# ycbB, Probable L,D-transpeptidase YcbB in Escherichia coli [P22525]

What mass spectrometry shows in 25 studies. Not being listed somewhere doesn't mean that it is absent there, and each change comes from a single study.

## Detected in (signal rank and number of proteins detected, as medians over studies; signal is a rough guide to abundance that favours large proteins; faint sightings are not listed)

- cultured cells | no. 1100 of 2100 (20 studies, middle half 990 to 1200)
- cultured cells (Escherichia coli with Eggerthella lenta) | no. 910 of 1300 (1 study)
- biofilm | no. 1200 of 2400 (1 study)
- cultured cells (Escherichia coli with Escherichia virus T7) | no. 1400 of 2700 (1 study)

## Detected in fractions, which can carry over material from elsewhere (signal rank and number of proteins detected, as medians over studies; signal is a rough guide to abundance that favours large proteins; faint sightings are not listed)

- cultured cells, insoluble fraction | no. 590 of 2100 (1 study)

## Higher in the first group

- nitroxoline-resistant mutant M1 vs wild type — Escherichia coli ATCC 25922 grown to early stationary phase in Mueller-Hinton broth — 3.8x (n=4)
- nitroxoline-resistant mutant M10 vs wild type — Escherichia coli ATCC 25922 grown to early stationary phase in Mueller-Hinton broth — 2x (n=4)

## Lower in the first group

- editing-deficient IleRS vs wild-type IleRS, both with clpB deletion and valine added — Escherichia coli K-12 cells — 1.7x (n=4)
- norvaline added vs no addition, editing-deficient IleRS — Escherichia coli K-12 cells — 1.7x (n=4)
- hfq deletion vs wild type — Escherichia coli K-12 MG1655 cells grown in Gutnick minimal medium and nitrogen-starved for 24 h — 1.7x (n=3)
- 5x rnpA49 amplification vs rnpA49 parent, both at 30 C — Escherichia coli K-12 MG1655 cultures — 1.5x (n=2)
- 5x rnpA49 amplification vs rnpA49 parent, both at 40 C — Escherichia coli K-12 MG1655 cultures — 2.1x (n=2)
- stationary phase (22 h) vs exponential phase (3 h) — Escherichia coli BLR(DE3) cells grown in Luria Bertani broth — 4.9x (n=5)

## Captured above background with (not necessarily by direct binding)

- Resc4 pull-down vs column without bait — soluble lysate of Escherichia coli on Ni-NTA columns — quantified only in Resc4 bait (n=2)